ywbO, Uncharacterized protein YwbO, Bacillus subtilis

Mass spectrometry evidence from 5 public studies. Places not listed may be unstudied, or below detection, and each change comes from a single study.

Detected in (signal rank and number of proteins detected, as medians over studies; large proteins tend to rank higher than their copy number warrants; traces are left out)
cultured cells  rank 950 of 1700 (4 studies, 710 to 1100)
pellicle biofilm  rank 1300 of 2500 (1 study)

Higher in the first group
pellicle biofilm of Bacillus subtilis NCIB 3610; 20 h vs 8 h of biofilm growth: 2x (n=3)
pellicle biofilm of Bacillus subtilis NCIB 3610; 32 h vs 8 h of biofilm growth: 1.7x (n=3)